Mus musculus Ott (Ott protein)

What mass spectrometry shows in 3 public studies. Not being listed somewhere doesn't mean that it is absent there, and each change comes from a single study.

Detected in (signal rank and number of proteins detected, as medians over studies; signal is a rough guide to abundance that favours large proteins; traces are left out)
- spermatogonia  no. 1400 of 4600 (1 study)
- CD8+ T cells  no. 4700 of 7700 (1 study)

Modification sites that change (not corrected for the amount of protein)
- S384 phosphorylation (Q62012): 72 h of epiblast-like cell induction vs untreated, in mouse embryonic stem cells (E14TG2a) differentiated towards epiblast-like cells: 7.9x lower (n=4)
- S388 phosphorylation (Q62012): 72 h of epiblast-like cell induction vs untreated, in mouse embryonic stem cells (E14TG2a) differentiated towards epiblast-like cells: 25x lower (n=4)